Oryza sativa Protein MOR1 (MOR1) [Q5N749]

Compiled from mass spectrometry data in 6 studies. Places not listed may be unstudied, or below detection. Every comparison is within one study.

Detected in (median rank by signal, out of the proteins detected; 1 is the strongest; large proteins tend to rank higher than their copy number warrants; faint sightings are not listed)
cultured cells — rank 1300 of 1900 (1 study)
leaf — rank 3600 of 7500 (3 studies, 1900 to 4100)
shoot (Oryza sativa with Rhizoctonia solani) — rank 3000 of 4300 (1 study)
seed — rank 4200 of 6000 (1 study)

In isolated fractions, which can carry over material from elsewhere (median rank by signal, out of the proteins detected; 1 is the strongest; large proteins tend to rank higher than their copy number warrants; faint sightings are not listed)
leaf sheath, plasma membrane — rank 58 of 1900 (1 study)